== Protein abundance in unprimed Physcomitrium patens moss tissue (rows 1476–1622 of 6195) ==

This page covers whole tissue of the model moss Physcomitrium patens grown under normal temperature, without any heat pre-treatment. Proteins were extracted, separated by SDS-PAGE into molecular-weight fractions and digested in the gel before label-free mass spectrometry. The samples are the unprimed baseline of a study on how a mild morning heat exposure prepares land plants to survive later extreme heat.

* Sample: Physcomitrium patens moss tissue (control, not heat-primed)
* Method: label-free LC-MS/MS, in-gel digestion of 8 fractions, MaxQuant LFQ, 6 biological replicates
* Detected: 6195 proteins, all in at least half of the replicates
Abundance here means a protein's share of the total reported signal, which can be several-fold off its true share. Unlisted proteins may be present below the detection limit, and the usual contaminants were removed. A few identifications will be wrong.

PHYPADRAFT_128734 (Predicted protein) [A9SF76] from Physcomitrella patens: 57 ppm; PHYPADRAFT_65365 (Predicted protein) [A9RFB9] from Physcomitrella patens: 57 ppm; PHYPADRAFT_158446 (allene-oxide cyclase) [A9RB27] from Physcomitrium patens: 57 ppm; PHYPADRAFT_166073 (Predicted protein) [A9SPT3] from Physcomitrella patens: 57 ppm; PHYPADRAFT_200413 (Uncharacterized protein) [A9U1X9] from Physcomitrium patens: 57 ppm; PHYPADRAFT_120243 (Predicted protein) [A9RVV4] from Physcomitrella patens: 57 ppm; PHYPADRAFT_125335 (Predicted protein) [A9S7L4] from Physcomitrella patens: 57 ppm; PHYPADRAFT_189728 (Glucose-6-phosphate 1-dehydrogenase) [A9SYA8] from Physcomitrium patens: 57 ppm; PHYPADRAFT_181898 (Purple acid phosphatase) [A9S778] from Physcomitrella patens: 57 ppm; PHYPADRAFT_166780 (Predicted protein) [A9SVG4] from Physcomitrella patens: 57 ppm; PHYPADRAFT_129205 (Predicted protein) [A9SFT1] from Physcomitrella patens: 57 ppm; PHYPADRAFT_143379 (Predicted protein) [A9TBX7] from Physcomitrella patens: 57 ppm; PpGRP1 (Glycine-rich RNA binding protein) [Q8LPB2] from Physcomitrium patens: 56 ppm; PHYPADRAFT_234509 (14-3-3 domain-containing protein) [A9SYJ1] from Physcomitrium patens: 56 ppm; PHYPADRAFT_163864 (Glycosyl hydrolase family 32 N-terminal domain-containing protein) [A9SAS7] from Physcomitrium patens: 56 ppm; PHYPADRAFT_147838 (Peptide deformylase) [A9TMS8] from Physcomitrella patens: 56 ppm; PHYPADRAFT_117414 (Predicted protein) [A9RPB8] from Physcomitrella patens: 56 ppm; PFK (ATP-dependent 6-phosphofructokinase) [A9SDV9] from Physcomitrella patens: 56 ppm; PHYPADRAFT_132231 (Predicted protein) [A9SMH8] from Physcomitrella patens: 56 ppm; PHYPADRAFT_49044 (Predicted protein) [A9TES7] from Physcomitrella patens: 56 ppm; PHYPADRAFT_160034 (Predicted protein) [A9RMW4] from Physcomitrella patens: 56 ppm; PHYPADRAFT_159285 (Predicted protein) [A9RIL8] from Physcomitrella patens: 56 ppm; PHYPADRAFT_173396 (Thioredoxin reductase) [A9U311] from Physcomitrium patens: 56 ppm; PHYPADRAFT_174644 (Nucleotidyl transferase domain-containing protein) [A9RGJ6] from Physcomitrium patens: 56 ppm; SRK2A (Serine/threonine-protein kinase SRK2A) [A9TF79] from Physcomitrium patens: 56 ppm; PHYPADRAFT_125223 (Predicted protein) [A9S7C9] from Physcomitrella patens: 56 ppm; PHYPADRAFT_186228 (Predicted protein) [A9SLG7] from Physcomitrella patens: 56 ppm; PHYPADRAFT_148986 (Predicted protein) [A9TQE6] from Physcomitrella patens: 56 ppm; PHYPADRAFT_227327 (Long-chain-fatty-acid--CoA ligase) [A9U0X8] from Physcomitrium patens: 55 ppm.
PHYPADRAFT_178977 (W2 domain-containing protein) [A9RX48] from Physcomitrium patens: 55 ppm; PHYPADRAFT_168353 (Uncharacterized protein) [A9T6I3] from Physcomitrella patens: 55 ppm; PHYPADRAFT_110421 (Dirigent protein) [A9TKL5] from Physcomitrium patens: 55 ppm; PHYPADRAFT_46695 (Chlorophyll a-b binding protein, chloroplastic) [A9TPZ7] from Physcomitrella patens: 55 ppm; PHYPADRAFT_140960 (Predicted protein) [A9T6C1] from Physcomitrella patens: 55 ppm; PHYPADRAFT_153652 (Peptidyl-prolyl cis-trans isomerase) [A9U036] from Physcomitrella patens: 55 ppm; PHYPADRAFT_198597 (Pyruvate kinase) [A9TV72] from Physcomitrella patens: 55 ppm; PHYPADRAFT_136749 (Tubulin alpha chain) [A9SWZ8] from Physcomitrella patens: 55 ppm; PHYPADRAFT_51583 (Predicted protein) [A9RIC6] from Physcomitrella patens: 55 ppm; NFA1502 (Nucleosome assembly protein family) [A9RC14] from Physcomitrella patens: 55 ppm; PLC1 (Phosphoinositide phospholipase C) [A9SXU1] from Physcomitrium patens: 55 ppm; PHYPADRAFT_164279 (Uncharacterized protein) [A9SD86] from Physcomitrium patens: 55 ppm; PHYPADRAFT_207285 (leucine--tRNA ligase) [A9RZT5] from Physcomitrium patens: 55 ppm; PHYPADRAFT_66336 (MSP domain-containing protein) [A9RI85] from Physcomitrium patens: 55 ppm; PHYPADRAFT_62961 (Trafficking protein particle complex subunit) [A9STP5] from Physcomitrium patens: 55 ppm; PHYPADRAFT_128449 (Predicted protein) [A9SEG2] from Physcomitrella patens: 55 ppm; PHYPADRAFT_225706 (Predicted protein) [A9TUZ9] from Physcomitrium patens: 55 ppm; accD (Acetyl-coenzyme A carboxylase carboxyl transferase subunit beta, chloroplastic) [Q00761] from Physcomitrium patens: 55 ppm; PHYPADRAFT_114429 (Predicted protein) [A9RI26] from Physcomitrella patens: 54 ppm; PHYPADRAFT_100961 (Predicted protein) [A9U2X1] from Physcomitrella patens: 54 ppm; PHYPADRAFT_135424 (Predicted protein) [A9SU50] from Physcomitrella patens: 54 ppm; PHYPADRAFT_112893 (Lon protease homolog) [A9REQ0] from Physcomitrella patens: 54 ppm; PHYPADRAFT_205052 (NADP-dependent oxidoreductase domain-containing protein) [A9RRS9] from Physcomitrium patens: 54 ppm; PHYPADRAFT_203522 (Predicted protein) [A9RL34] from Physcomitrella patens: 54 ppm; PHYPADRAFT_198682 (Predicted protein) [A9TVJ7] from Physcomitrella patens: 54 ppm; PHYPADRAFT_192235 (Predicted protein) [A9T6Y9] from Physcomitrella patens: 54 ppm; PHYPADRAFT_166566 (Uncharacterized protein) [A9SU25] from Physcomitrium patens: 54 ppm; PHYPADRAFT_183550 (tRNA-binding domain-containing protein) [A9SCW0] from Physcomitrium patens: 54 ppm; PHYPADRAFT_177216 (Uncharacterized protein) [A9RQX8] from Physcomitrium patens: 54 ppm.
rpl32 (Large ribosomal subunit protein bL32c) [Q6YXQ4] from Physcomitrium patens: 54 ppm; PHYPADRAFT_62233 (NAD(P)-binding domain-containing protein) [A9RF95] from Physcomitrium patens: 54 ppm; PHYPADRAFT_169543 (Predicted protein) [A9TE52] from Physcomitrella patens: 54 ppm; PHYPADRAFT_226393 (phenylalanine--tRNA ligase) [A9TXE7] from Physcomitrium patens: 54 ppm; SEC22 (R-SNARE, SEC22-family) [A9S6L9] from Physcomitrium patens: 54 ppm; PHYPADRAFT_74546 (Predicted protein) [A9S4P2] from Physcomitrella patens: 54 ppm; PHYPADRAFT_151587 (Predicted protein) [A9TVY6] from Physcomitrella patens: 54 ppm; PHYPADRAFT_166197 (Predicted protein) [A9SQP0] from Physcomitrella patens: 53 ppm; PHYPADRAFT_24243 (Predicted protein) [A9RE73] from Physcomitrella patens: 53 ppm; PHYPADRAFT_177874 (AB hydrolase-1 domain-containing protein) [A9RSZ8] from Physcomitrium patens: 53 ppm; PHYPADRAFT_165031 (Predicted protein) [A9SIC9] from Physcomitrella patens: 53 ppm; PHYPADRAFT_112870 (Uroporphyrinogen decarboxylase) [A9RF20] from Physcomitrella patens: 53 ppm; rpl21 (Large ribosomal subunit protein bL21c) [Q6YXQ5] from Physcomitrium patens: 53 ppm; PpMinD1 (Plastid division site determinant MinD) [Q75V44] from Physcomitrium patens: 53 ppm; PHYPADRAFT_188716 (Predicted protein) [A9SV48] from Physcomitrella patens: 53 ppm; TIL (Predicted protein) [Q38JD1] from Physcomitrium patens: 53 ppm; PHYPADRAFT_65902 (Cytochrome b-c1 complex subunit Rieske, mitochondrial) [A9RGR5] from Physcomitrella patens: 53 ppm; PHYPADRAFT_132399 (Predicted protein) [A9SMV5] from Physcomitrella patens: 53 ppm; PHYPADRAFT_159402 (Pyruvate kinase) [A9RJ98] from Physcomitrium patens: 53 ppm; PHYPADRAFT_76959 (Acetyl-coenzyme A synthetase) [A9SB30] from Physcomitrella patens: 53 ppm; PHYPADRAFT_166146 (Glyoxalase/fosfomycin resistance/dioxygenase domain-containing protein) [A9SQA9] from Physcomitrium patens: 53 ppm; PHYPADRAFT_106471 (Ribosomal protein L13a) [A9SHV1] from Physcomitrium patens: 53 ppm; PHYPADRAFT_221389 (Predicted protein) [A9TE55] from Physcomitrella patens: 53 ppm; PHYPADRAFT_139049 (Predicted protein) [A9T240] from Physcomitrella patens: 53 ppm; PHYPADRAFT_170344 (CYTH domain-containing protein) [A9TJ17] from Physcomitrium patens: 53 ppm; PHYPADRAFT_158752 (Predicted protein) [A9RFC8] from Physcomitrella patens: 53 ppm; PHYPADRAFT_131040 (Predicted protein) [A9SK20] from Physcomitrella patens: 52 ppm; PHYPADRAFT_164302 (Predicted protein) [A9SDC6] from Physcomitrella patens: 52 ppm; PHYPADRAFT_161175 (Uncharacterized protein) [A9RV72] from Physcomitrium patens: 52 ppm.
PHYPADRAFT_114729 (Predicted protein) [A9RI94] from Physcomitrella patens: 52 ppm; PHYPADRAFT_234235 (Phytanoyl-CoA dioxygenase) [A9SWG7] from Physcomitrium patens: 52 ppm; PHYPADRAFT_118647 (Predicted protein) [A9RSG0] from Physcomitrella patens: 52 ppm; PHYPADRAFT_144121 (Nicotinate-nucleotide pyrophosphorylase [carboxylating]) [A9TE53] from Physcomitrella patens: 52 ppm; PHYPADRAFT_214555 (60S ribosomal protein L35) [A9SPV0] from Physcomitrium patens: 52 ppm; PHYPADRAFT_195066 (Predicted protein) [A9TH44] from Physcomitrella patens: 52 ppm; PHYPADRAFT_118756 (Predicted protein) [A9RSQ8] from Physcomitrella patens: 52 ppm; PHYPADRAFT_121071 (Predicted protein) [A9RXA6] from Physcomitrella patens: 52 ppm; PHYPADRAFT_221299 (EF-hand domain-containing protein) [A9TDV6] from Physcomitrium patens: 52 ppm; PHYPADRAFT_62880 (Serine aminopeptidase S33 domain-containing protein) [A9SMY5] from Physcomitrium patens: 51 ppm; PHYPADRAFT_170120 (Peptidyl-prolyl cis-trans isomerase) [A9THM2] from Physcomitrium patens: 51 ppm; PHYPADRAFT_15179 (Predicted protein) [A9T1F8] from Physcomitrella patens: 51 ppm; PHYPADRAFT_163221 (MICOS complex subunit MIC10) [A9S792] from Physcomitrium patens: 51 ppm; PHYPADRAFT_196148 (PRA1 family protein) [A9TL99] from Physcomitrium patens: 51 ppm; PHYPADRAFT_212066 (60S ribosomal protein L34) [A9SGF2] from Physcomitrium patens: 51 ppm; PHYPADRAFT_151230 (Predicted protein) [A9TV85] from Physcomitrella patens: 51 ppm; PHYPADRAFT_164102 (Calreticulin) [A9SCB3] from Physcomitrium patens: 51 ppm; PHYPADRAFT_233331 (RNA helicase) [A9SGN5] from Physcomitrium patens: 51 ppm; PHYPADRAFT_213098 (Predicted protein) [A9SJU0] from Physcomitrella patens: 51 ppm; PHYPADRAFT_167442 (Phosphoglycerate kinase) [A9T0E5] from Physcomitrella patens: 51 ppm; PHYPADRAFT_173526 (Predicted protein) [A9U3U7] from Physcomitrella patens: 51 ppm; PHYPADRAFT_75300 (Predicted protein) [A9S6P8] from Physcomitrella patens: 51 ppm; PHYPADRAFT_197972 (N-acetyltransferase domain-containing protein) [A9TT18] from Physcomitrium patens: 51 ppm; PHYPADRAFT_113036 (Predicted protein) [A9REQ5] from Physcomitrella patens: 51 ppm; PHYPADRAFT_200465 (Large ribosomal subunit protein uL6c) [A9U246] from Physcomitrium patens: 51 ppm; PHYPADRAFT_227255 (Glutathione S-transferase 3, mitochondrial) [A9U0M4] from Physcomitrium patens: 51 ppm; PHYPADRAFT_109769 (Probable quinone oxidoreductase) [A9S4A9] from Physcomitrium patens: 50 ppm; PHYPADRAFT_212225 (Adenylosuccinate lyase) [A9SGZ0] from Physcomitrium patens: 50 ppm; PHYPADRAFT_145629 (Predicted protein) [A9THA2] from Physcomitrella patens: 50 ppm.
PHYPADRAFT_132131 (Predicted protein) [A9SM67] from Physcomitrella patens: 50 ppm; PHYPADRAFT_234493 (3-phosphoshikimate 1-carboxyvinyltransferase) [A9SYF9] from Physcomitrella patens: 50 ppm; PHYPADRAFT_63006 (Superoxide dismutase) [A9SX31] from Physcomitrella patens: 50 ppm; PHYPADRAFT_134646 (Predicted protein) [A9SSU3] from Physcomitrella patens: 50 ppm; PHYPADRAFT_120367 (Acetolactate synthase) [A9RWH6] from Physcomitrella patens: 50 ppm; PHYPADRAFT_109547 (Guanosine nucleotide diphosphate dissociation inhibitor) [A9RP79] from Physcomitrium patens: 50 ppm; PHYPADRAFT_159009 (Thioredoxin reductase) [A9RGV9] from Physcomitrella patens: 50 ppm; PHYPADRAFT_58449 (Predicted protein) [A9SR13] from Physcomitrella patens: 50 ppm; PHYPADRAFT_189273 (6-phosphogluconate dehydrogenase, decarboxylating) [A9SWZ7] from Physcomitrium patens: 50 ppm; PHYPADRAFT_173712 (Predicted protein) [A9U532] from Physcomitrium patens: 50 ppm; PHYPADRAFT_184596 (Pyridoxal phosphate homeostasis protein) [A9SG31] from Physcomitrium patens: 50 ppm; PHYPADRAFT_226033 (Aminotransferase class I/classII large domain-containing protein) [A9TW32] from Physcomitrium patens: 49 ppm; PHYPADRAFT_222025 (Predicted protein) [A9TG98] from Physcomitrella patens: 49 ppm; PHYPADRAFT_160075 (Large ribosomal subunit protein uL4 C-terminal domain-containing protein) [A9RN38] from Physcomitrium patens: 49 ppm; PHYPADRAFT_115791 (Predicted protein) [A9RKC7] from Physcomitrella patens: 49 ppm; aoc (Allene oxide cyclase) [Q8GS38] from Physcomitrium patens: 49 ppm; PHYPADRAFT_144325 (Predicted protein) [A9TEC3] from Physcomitrella patens: 49 ppm; PHYPADRAFT_140416 (Predicted protein) [A9T5C3] from Physcomitrella patens: 49 ppm; PHYPADRAFT_131244 (Predicted protein) [A9SKD4] from Physcomitrella patens: 49 ppm; PHYPADRAFT_138530 (Predicted protein) [A9T0U1] from Physcomitrella patens: 49 ppm; PHYPADRAFT_114628 (Predicted protein) [A9RHM8] from Physcomitrella patens: 49 ppm; PHYPADRAFT_179617 (Uncharacterized protein) [A9RYL7] from Physcomitrium patens: 49 ppm; PHYPADRAFT_220250 (Sigma 54 modulation/S30EA ribosomal protein C-terminal domain-containing protein) [A9TA00] from Physcomitrium patens: 49 ppm; PIP2 (Plasma membrane aquaporin) [Q1L643] from Physcomitrium patens: 49 ppm; PHYPADRAFT_152699 (Predicted protein) [A9TYK0] from Physcomitrella patens: 49 ppm; HO1b (heme oxygenase (biliverdin-producing)) [A9S4L0] from Physcomitrium patens: 49 ppm; PHYPADRAFT_62174 (Uncharacterized protein) [A9RBY6] from Physcomitrium patens: 49 ppm; PHYPADRAFT_218741 (Sucrose-phosphatase) [Q45FX0] from Physcomitrium patens: 48 ppm; PHYPADRAFT_177939 (Predicted protein) [A9RTE5] from Physcomitrella patens: 48 ppm.
PHYPADRAFT_233516 (3,4-dihydroxy-2-butanone-4-phosphate synthase) [A9SK36] from Physcomitrium patens: 48 ppm; PHYPADRAFT_59275 (Predicted protein) [A9T2W2] from Physcomitrella patens: 48 ppm.